Title: ALOX15 (Polyunsaturated fatty acid lipoxygenase ALOX15), Bos taurus

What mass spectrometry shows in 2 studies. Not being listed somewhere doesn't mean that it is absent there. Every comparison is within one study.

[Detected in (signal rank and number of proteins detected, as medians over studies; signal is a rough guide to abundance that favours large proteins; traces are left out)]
- milk somatic cells  #820 of 1500 (1 study)

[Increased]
- small extracellular vesicles isolated by ultracentrifugation from foetal bovine serum | heat inactivation after EV depletion vs no heat inactivation | 2-fold (n=3)
- small extracellular vesicles isolated by ultracentrifugation from foetal bovine serum | heat inactivation after EV depletion vs heat inactivation before EV depletion | 2.3-fold (n=3)